Title: NCU05803 Translational activator, Neurospora crassa

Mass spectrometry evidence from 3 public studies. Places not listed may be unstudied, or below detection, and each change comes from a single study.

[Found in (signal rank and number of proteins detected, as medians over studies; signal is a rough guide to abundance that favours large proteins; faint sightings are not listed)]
- mycelium: no. 35 of 3600 (1 study)
- conidia: no. 83 of 3600 (1 study)
- cultured cells: no. 330 of 3200 (2 studies, 78 to 580)